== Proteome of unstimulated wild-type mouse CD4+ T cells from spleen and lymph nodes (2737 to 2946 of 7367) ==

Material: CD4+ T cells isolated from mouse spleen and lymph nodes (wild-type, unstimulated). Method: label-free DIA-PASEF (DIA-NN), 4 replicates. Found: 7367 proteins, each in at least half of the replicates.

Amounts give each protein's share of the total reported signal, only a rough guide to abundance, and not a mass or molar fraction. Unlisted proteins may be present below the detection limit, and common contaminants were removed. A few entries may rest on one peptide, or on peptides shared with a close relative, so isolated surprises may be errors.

Methylmalonate-semialdehyde/malonate-semialdehyde dehydrogenase [acylating], mitochondrial (Aldh6a1): 63 ppm; PWWP domain-containing DNA repair factor 3A (Pwwp3a): 63 ppm; Synaptosomal-associated protein 29 (Snap29): 63 ppm; Lymphoid-restricted membrane protein (Lrmp): 63 ppm; Prostaglandin reductase 2 (Ptgr2): 63 ppm; Mesoderm induction early response protein 1 (Mier1): 63 ppm; Glutamate-rich WD repeat-containing protein 1 (Grwd1): 63 ppm; Rab3 GTPase-activating protein catalytic subunit (Rab3gap1): 63 ppm; Junction plakoglobin (Jup): 63 ppm; RNA guanine-N7 methyltransferase activating subunit (Ramac): 63 ppm; AP-3 complex subunit beta-2 (Ap3b2): 63 ppm; Protein AF-10 (Mllt10): 63 ppm; AP-3 complex subunit delta-1 (Ap3d1): 63 ppm.
Carnitine O-palmitoyltransferase 1, liver isoform (Cpt1a): 63 ppm; Vesicle transport through interaction with t-SNAREs homolog 1B (Vti1b): 63 ppm; Trichohyalin (Tchh): 63 ppm; Adipocyte-related X-chromosome expressed sequence 1 (Arxes1/Arxes2): 63 ppm; Interferon regulatory factor 2-binding protein 1 (Irf2bp1): 62 ppm; Periodic tryptophan protein 2 homolog (Pwp2): 62 ppm; RNA N(6)-adenosine-methyltransferase METTL16 (Mettl16): 62 ppm; Pre-mRNA-splicing factor ISY1 homolog (Isy1): 62 ppm; Mitochondrial import inner membrane translocase subunit TIM16 (Pam16): 62 ppm; Sorbitol dehydrogenase (Sord): 62 ppm; RIKEN cDNA A430005L14 gene (A430005L14Rik): 62 ppm; Small ribosomal subunit protein uS11m (Mrps11): 62 ppm; CXXC-type zinc finger protein 1 (Cxxc1): 62 ppm.
Ubiquitin carboxyl-terminal hydrolase 25 (Usp25): 62 ppm; Glutathione synthetase (Gss): 62 ppm; Protein HTATIP2 (Htatip2): 62 ppm; Tether containing UBX domain for GLUT4 (Aspscr1): 62 ppm; Ubiquitin carboxyl-terminal hydrolase 48 (Usp48): 62 ppm; Transmembrane protein 104 (Tmem104): 62 ppm; Protein C-mannosyl-transferase DPY19L1 (Dpy19l1): 62 ppm; Interleukin-1 receptor-associated kinase 4 (Irak4): 62 ppm; TATA-box-binding protein (Tbp): 62 ppm; ATP-dependent DNA/RNA helicase DHX36 (Dhx36): 62 ppm; Phosphoprotein associated with glycosphingolipid-enriched microdomains 1 (Pag1): 62 ppm; Bromodomain-containing protein 3 (Brd3): 62 ppm; Farnesyl pyrophosphate synthase (Fdps): 62 ppm.
mRNA (2'-O-methyladenosine-N(6)-)-methyltransferase (Pcif1): 62 ppm; UBX domain-containing protein 4 (Ubxn4): 62 ppm; Ras-related protein Rab-6B (Rab6b): 62 ppm; Engulfment and cell motility protein 2 (Elmo2): 62 ppm; B-cell lymphoma/leukemia 10 (Bcl10): 62 ppm; tRNA (guanine-N(7)-)-methyltransferase (Mettl1): 62 ppm; SOSS complex subunit B2 (Nabp1): 62 ppm; tRNA (adenine(58)-N(1))-methyltransferase catalytic subunit TRMT61A (Trmt61a): 62 ppm; Dipeptidyl peptidase 9 (Dpp9): 62 ppm; Synaptophysin-like protein 1 (Sypl1): 61 ppm; 2'-5'-oligoadenylate synthase 3 (Oas3): 61 ppm; Sigma non-opioid intracellular receptor 1 (Sigmar1): 61 ppm; Kielin/chordin-like protein (Kcp): 61 ppm.
Large ribosomal subunit protein uL22m (Mrpl22): 61 ppm; Nuclear valosin-containing protein-like (Nvl): 61 ppm; Peptide-N(4)-(N-acetyl-beta-glucosaminyl)asparagine amidase (Ngly1): 61 ppm; Guanylate kinase (Guk1): 61 ppm; ATPase family, AAA domain-containing 2B (Atad2b): 61 ppm; Beta-arrestin-2 (Arrb2): 61 ppm; Striatin-3 (Strn3): 61 ppm; Poliovirus receptor (Pvr): 61 ppm; BUD13 homolog (Bud13): 61 ppm; Large ribosomal subunit protein mL65 (Mrps30): 61 ppm; Signal-transducing adaptor protein 1 (Stap1): 61 ppm; Phosphatidate cytidylyltransferase, mitochondrial (Tamm41): 61 ppm; Mth938 domain-containing protein (Aamdc): 61 ppm.
Papillary Renal Cell carcinoma (Translocation-associated) (Prcc): 61 ppm; Schlafen family member 5 (Slfn5): 61 ppm; Citramalyl-CoA lyase, mitochondrial (Clybl): 61 ppm; Rab5 GDP/GTP exchange factor (Rabgef1): 61 ppm; Component of Sp100-rs (Csprs): 61 ppm; ADP-ribosylation factor 6 (Arf6): 61 ppm; Serine beta-lactamase-like protein LACTB, mitochondrial (Lactb): 61 ppm; DNA-directed RNA polymerases I, II, and III subunit RPABC5 (Polr2l): 61 ppm; Receptor-interacting serine/threonine-protein kinase 1 (Ripk1): 61 ppm; Importin-4 (Ipo4): 61 ppm; Small ribosomal subunit protein mS27 (Mrps27): 61 ppm; NADH dehydrogenase [ubiquinone] iron-sulfur protein 3, mitochondrial (Ndufs3): 61 ppm; Tubulin-specific chaperone D (Tbcd): 61 ppm.
UV radiation resistance-associated protein (Uvrag): 61 ppm; Dihydropyrimidinase-related protein 1 (Crmp1): 61 ppm; Iron-sulfur cluster transfer protein NUBPL (Nubpl): 61 ppm; Tubulin gamma-1 chain (Tubg1): 61 ppm; Endophilin-B2 (Sh3glb2): 61 ppm; Cytochrome c oxidase subunit 7A2-like, mitochondrial (Cox7a2l): 60 ppm; Paxillin (Pxn): 60 ppm; Filamin-C (Flnc): 60 ppm; Fatty acid-binding protein 5 (Fabp5): 60 ppm; Mitochondrial import inner membrane translocase subunit Tim13 (Timm13): 60 ppm; Marginal zone B- and B1-cell-specific protein (Mzb1): 60 ppm; Lys-63-specific deubiquitinase BRCC36 (Brcc3): 60 ppm; Myomesin-1 (Myom1): 60 ppm.
ER membrane protein complex subunit 8 (Emc8): 60 ppm; Protein FAM76B (Fam76b): 60 ppm; tRNA-dihydrouridine(47) synthase [NAD(P)(+)]-like (Dus3l): 60 ppm; UDP-N-acetylglucosamine--dolichyl-phosphate N-acetylglucosaminephosphotransferase (Dpagt1): 60 ppm; Centrosomal protein POC5 (Poc5): 60 ppm; Ubiquitin-like modifier-activating enzyme 6 (Uba6): 60 ppm; Dimethyladenosine transferase (Dimt1): 60 ppm; Histone acetyltransferase p300 (Ep300): 60 ppm; RNA helicase (Dhx38): 60 ppm; Cytosolic endo-beta-N-acetylglucosaminidase (Engase): 60 ppm; Alpha-N-acetylglucosaminidase (Naglu): 60 ppm; Vesicle transport protein SEC20 (Bnip1): 60 ppm; Golgi apparatus protein 1 (Glg1): 60 ppm.
Nardilysin (Nrdc): 60 ppm; Nucleoporin NUP188 (Nup188): 60 ppm; BolA-like protein 1 (Bola1): 60 ppm; Egl nine homolog 1 (Egln1): 60 ppm; DNA polymerase delta catalytic subunit (Pold1): 60 ppm; Integrator complex subunit 10 (Ints10): 60 ppm; E3 ubiquitin-protein ligase ZNRF3 (Znrf3): 60 ppm; BRO1 domain-containing protein BROX (Brox): 60 ppm; COMM domain-containing protein 2 (Commd2): 60 ppm; Uroporphyrinogen-III synthase (Uros): 60 ppm; Flotillin-1 (Flot1): 60 ppm; Golgi SNAP receptor complex member 2 (Gosr2): 59 ppm; Centrin-2 (Cetn2): 59 ppm.
Chaperone Ric-8A (Ric8a): 59 ppm; AT-rich interactive domain-containing protein 1B (Arid1b): 59 ppm; Coiled-coil domain-containing protein 43 (Ccdc43): 59 ppm; Phosducin-like protein 3 (Pdcl3): 59 ppm; ATP-binding cassette sub-family F member 3 (Abcf3): 59 ppm; Ubiquitin-fold modifier 1 (Ufm1): 59 ppm; Golgi-specific brefeldin A-resistance guanine nucleotide exchange factor 1 (Gbf1): 59 ppm; Golgin subfamily A member 2 (Golga2): 59 ppm; Collagen alpha-4(VI) chain (Col6a4): 59 ppm; Transthyretin (Ttr): 59 ppm; CD48 antigen (Cd48): 59 ppm; Endonuclease domain-containing 1 protein (Endod1): 59 ppm; Tyrosine-protein kinase ITK/TSK (Itk): 59 ppm.
Fragile X messenger ribonucleoprotein 1 (Fmr1): 59 ppm; Transcription factor 20 (Tcf20): 59 ppm; Methionine aminopeptidase 1 (Metap1): 59 ppm; Charged multivesicular body protein 1a (Chmp1a): 59 ppm; TBC1 domain family member 10A (Tbc1d10a): 59 ppm; BTB/POZ domain-containing protein KCTD12 (Kctd12): 59 ppm; D-aminoacyl-tRNA deacylase 1 (Dtd1): 59 ppm; Prefoldin subunit 5 (Pfdn5): 59 ppm; Pentatricopeptide repeat-containing protein 2, mitochondrial (Ptcd2): 59 ppm; INO80 complex subunit E (Ino80e): 59 ppm; Retinol dehydrogenase 14 (Rdh14): 59 ppm; Calcium-binding protein 39-like (Cab39l): 59 ppm; MRG/MORF4L-binding protein (Mrgbp): 59 ppm.
Asparaginyl-tRNA synthetase (Nars2): 59 ppm; FK506-binding protein 15 (Fkbp15): 59 ppm; GRB10-interacting GYF protein 1 (Gigyf1): 59 ppm; Sec1 family domain-containing protein 1 (Scfd1): 59 ppm; MMS19 nucleotide excision repair protein homolog (Mms19): 59 ppm; Large ribosomal subunit protein bL19m (Mrpl19): 59 ppm; Neuroguidin (Ngdn): 59 ppm; von Willebrand factor (Vwf): 59 ppm; Band 4.1-like protein 2 (Epb41l2): 59 ppm; Serine--tRNA ligase, mitochondrial (Sars2): 58 ppm; PH and SEC7 domain-containing protein 4 (Psd4): 58 ppm; Serine/threonine-protein phosphatase 4 regulatory subunit 2 (Ppp4r2): 58 ppm; Linker for activation of T-cells family member 1 (Lat): 58 ppm.
Chromodomain-helicase-DNA-binding protein 1 (Chd1): 58 ppm; SPRY domain-containing protein 4 (Spryd4): 58 ppm; Lysocardiolipin acyltransferase 1 (Lclat1): 58 ppm; Swi5-dependent recombination DNA repair protein 1 homolog (Sfr1): 58 ppm; Calcium and integrin-binding protein 1 (Cib1): 58 ppm; WD repeat-containing protein 91 (Wdr91): 58 ppm; GPI-anchor transamidase (Pigk): 58 ppm; Cytochrome c oxidase assembly factor 8 (Coa8): 58 ppm; Armadillo repeat-containing protein 8 (Armc8): 58 ppm; Flotillin-2 (Flot2): 58 ppm; Protein FAM76A (Fam76a): 58 ppm; 3'-5' exoribonuclease HELZ2 (Helz2): 58 ppm; GRAM domain-containing protein 4 (Gramd4): 58 ppm.
Negative elongation factor E (Nelfe): 58 ppm; Casein kinase I isoform delta (Csnk1d): 58 ppm; Regulator of G-protein signaling 19 (Rgs19): 58 ppm; U3 small nucleolar RNA-associated protein 4 homolog (Utp4): 58 ppm; Peripherin (Prph): 58 ppm; Telomeric repeat-binding factor 2-interacting protein 1 (Terf2ip): 58 ppm; Glucocorticoid modulatory element-binding protein 2 (Gmeb2): 58 ppm; E3 ubiquitin-protein ligase TRIM34A (Trim34a): 58 ppm; Lariat debranching enzyme (Dbr1): 58 ppm; S1 RNA-binding domain-containing protein 1 (Srbd1): 58 ppm; Myosin-11 (Myh11): 58 ppm; CCR4-NOT transcription complex subunit 9 (Cnot9): 58 ppm; Protein HEXIM1 (Hexim1): 58 ppm.
BOS complex subunit NCLN (Ncln): 58 ppm; NADH dehydrogenase [ubiquinone] flavoprotein 2, mitochondrial (Ndufv2): 58 ppm; AP-3 complex subunit mu-1 (Ap3m1): 58 ppm; Protein adenylyltransferase SelO, mitochondrial (Selenoo): 58 ppm; Cytochrome b-c1 complex subunit 6, mitochondrial (Uqcrh): 58 ppm; Vacuolar ATPase assembly integral membrane protein Vma21 (Vma21): 58 ppm; DnaJ heat shock protein family (Hsp40) member C13 (Dnajc13): 57 ppm; DNA dC->dU-editing enzyme APOBEC-3 (Apobec3): 57 ppm; NGFI-A-binding protein 1 (Nab1): 57 ppm; DNA-directed RNA polymerases I, II, and III subunit RPABC4 (Polr2k): 57 ppm; Ubiquitin-conjugating enzyme E2 R2 (Ube2r2): 57 ppm; Mitotic deacetylase-associated SANT domain protein (Mideas): 57 ppm; DDB1- and CUL4-associated factor 1 (Dcaf1): 57 ppm.
28S rRNA (cytosine-C(5))-methyltransferase (Nsun5): 57 ppm; Mitotic spindle assembly checkpoint protein MAD2A (Mad2l1): 57 ppm; Tectonin beta-propeller repeat-containing protein 1 (Tecpr1): 57 ppm; Selenoprotein F (Selenof): 57 ppm; General transcription factor IIE subunit 1 (Gtf2e1): 57 ppm; Secretory carrier-associated membrane protein 4 (Scamp4): 57 ppm; CYFIP-related Rac1 interactor A (Cyria): 57 ppm; Lysine-specific demethylase 3B (Kdm3b): 57 ppm; LEM domain-containing protein 2 (Lemd2): 57 ppm; 28S rRNA (uridine-N(3))-methyltransferase (Spout1): 57 ppm; CWF19-like protein 2 (Cwf19l2): 57 ppm; Heparan N-sulfatase (Sgsh): 57 ppm; Transmembrane and ubiquitin-like domain-containing protein 1 (Tmub1): 57 ppm.
Structural maintenance of chromosomes protein 6 (Smc6): 57 ppm; ATP-dependent zinc metalloprotease YME1L1 (Yme1l1): 57 ppm.